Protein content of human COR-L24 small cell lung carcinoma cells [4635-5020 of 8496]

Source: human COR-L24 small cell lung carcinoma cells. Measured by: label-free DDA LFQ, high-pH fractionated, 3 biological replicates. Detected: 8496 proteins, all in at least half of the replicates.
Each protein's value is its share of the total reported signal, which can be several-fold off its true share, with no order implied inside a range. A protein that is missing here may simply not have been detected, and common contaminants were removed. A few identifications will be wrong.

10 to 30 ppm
ABHD17B
ACBD6
ACSL6
ADARB1
ADGRB2
AGPAT1
AGPAT3
AIF1L
ALDH1A3
ALG1
AMZ2
ANAPC2
ANKMY2
ANKRD28
ANKRD46
ANKRD50
ANKS1A
APC
APIP
APOOL
ARGLU1
ARHGAP21
ARHGEF11
ARHGEF17
ARL8B
ARSA
ARVCF
ASTN2
ATP5MJ
ATPAF2
B3GLCT
BDH2
BECN1
BLOC1S1
BMI1
BMP8A/BMP8B
BORCS6
BRD3
C1orf122
C9orf78
CAND2
CBX4
CCDC137
CCDC3
CCDC97
CCHCR1
CD46
CDC42BPA
CDC42EP4
CDCA3
CDK5RAP1
CDK7
CEBPG
CENPB
CEP152
CEP43
CEP85
CHML
CHMP3
CHN1
CIAO2A
CIB1
CMSS1
CNOT6L
CNPY4
COL21A1
COL22A1
COMMD2
COMMD4
COPS7A
COQ7
CPNE8
CPT1C
CRTC1
CSNK1G1
CST3
CTDSPL2
CUTC
DAPK2
DCAF11
DDX28
DEF6
DEGS1
DENND2A
DGCR8
DHFR
DHODH
DHX34
DNAJB12
DNMT3A
DOCK11
DOHH
DOK1
DSC2
DTNB
DTX3L
DUS3L
DUSP12
EDRF1
EIF4E2
ELMO3
ELP6
ENDOD1
ERAL1
ERBIN
ERCC5
ERICH1
ERLIN1
ERN1
ESPL1
ETFDH
EVI5L
EXOC6B
EXOSC1
EXT2
FAM177A1
FAM210A
FAM234A
FAM83H
FAM98C
FARP2
FBXL20
FHIP2B
FHL3
FPGT
FRG1
FRMD3
FUCA2
FZD7
GAD2
GALNT13
GALNT14
GALNT6
GINS3
GMIP
GNG5
GOLPH3L
GOLT1B
GPAT4
GPD1L
GRK6
GSG1L2
HARS2
HAUS5
HAUS8
HDAC3
HDGFL3
HGH1
HIRA
HIRIP3
HLA-G
HSPG2
HUS1
IFNAR1
IL10RB
ILK
IMPACT
INCENP
INHBE
ITPK1
ITPR2
ITSN2
IVNS1ABP
JRKL
KCNA2/KCNA1
KCNAB2
KCNH2
KCNJ4
KCTD5
KDM5C
KIF19
KNL1
KRI1
LARP4
LDLRAP1
LIN9
LONP2
LPCAT4
LPIN1
LRRC1
LRSAM1
LSM7
LUC7L
MAGT1
MAN1B1
MAP2K7
MAPDA
MBD1
MBNL1
MDP1
METTL16
MICOS13
MKLN1
MLYCD
MMADHC
MPZL1
MROH1
MRPL10
MRPL43
MRPL54
MRPL55
MRPL58
MRPS12
MRPS16
MRPS2
MRTFB
MTERF3
MTG1
MTUS1
MUL1
MVB12A
MVB12B
MYD88
NAA20
NAB1
NCBP2
NCKIPSD
NCOA6
NDUFAF1
NDUFAF2
NDUFB6
NDUFB9
NELL1
NETO2
NFRKB
NFU1
NKAP
NMI
NMNAT3
NOL3
NOM1
NRXN1
NSD2
NSL1
NTMT1
NUB1
OAS1
OFD1
ORMDL2
OVCA2
PAAF1
PAM
PARS2
PCCA
PCDH15
PCDHGC3
PCSK9
PDE4DIP
PDLIM5
PEAK1
PEDS1
PEX14
PHF20L1
PHF6
PIGO
PIKFYVE
PLBD2
PLEKHA7
PLEKHH3
PMM2
POGLUT2
POLR2I
POMK
POMP
PPP1R13B
PRKACB
PRMT6
PRSS8
PSIP1
PSMB8
PTPRN2
QRSL1
RAB11FIP5
RAB12
RAB1A
RABEP2
RAD1
RAD51C
RANBP6
RAP2B
RASSF5
RBM7
RBMXL1
RBX1
RC3H2
RFLNB
RFX5
RICTOR
RINT1
RIOK1
RIOK2
ROGDI
RPS6KA4
RRAS
RTL8C/RTL8B
SCRN3
SERPINB6
SERPING1
SFT2D2
SFT2D3
SGCE
SHD
SLC16A1
SLITRK4
SMG5
SMG6
SMIM12
SMPD1
SNCA
SNRPG/SNRPGP15
SORBS3
SPG7
SRCAP
SRR
SSH2
STOM
STX3
SURF6
SYT7
TAF9
TAMM41
TARBP1
TBCEL
TBP/TBPL2
TDP2
TEP1
TFAP2A
TFB2M
THUMPD3
TIGAR
TIPIN
TMA7
TMEM131
TMEM14C
TMEM184A
TMEM185B
TMEM209
TMEM50A
TMEM70
TMEM9B
TNC
TNFAIP8L1
TOR1A
TP53I3
TPGS1
TRAPPC6B
TRAPPC9
TRPV4
TSPAN13
TSPAN6
TSPYL1
TTC14
TTC5
TTF2
TUT1
TYK2
TYMP
UBAC1
UBE2G2
UQCRQ
USE1
USF1
UXT
VEZF1
VLDLR
VMA21
VRK3
WASF2
WDCP
WDR4
WDR41
WDSUB1
WRN
XIAP
XIRP2
XPR1
YBEY
YEATS4
YY1
ZFYVE1
ZFYVE21
ZGPAT
ZNF24
ZNF384
ZNF532
ZSWIM8